**RBM28 (RNA binding motif protein 28), Chlorocebus sabaeus**

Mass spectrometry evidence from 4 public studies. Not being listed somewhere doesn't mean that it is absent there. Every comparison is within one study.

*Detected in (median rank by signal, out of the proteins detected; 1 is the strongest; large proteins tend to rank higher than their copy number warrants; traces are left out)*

Vero E6 cells (Chlorocebus sabaeus with Severe acute respiratory syndrome coronavirus 2): no. 910 of 4400 (3 studies, 750 to 2100)
Vero E6 cells: no. 1200 of 5100 (2 studies, 870 to 1500)
COS-7 cells: no. 1700 of 7900 (1 study)